Glycine max NAC-A/B domain-containing protein (LOC100807402)

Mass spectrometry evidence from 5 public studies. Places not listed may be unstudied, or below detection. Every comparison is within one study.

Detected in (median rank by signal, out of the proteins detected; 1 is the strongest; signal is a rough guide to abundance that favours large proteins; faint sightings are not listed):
* tofu | #370 of 1300 (1 study)
* leaf | #670 of 1900 (1 study)
* tempeh (microbial community with Glycine max) | #510 of 1100 (1 study)
* alternative protein food | #1600 of 4300 (1 study)
* radicle | #1700 of 3100 (1 study)
* root | #3400 of 5500 (1 study)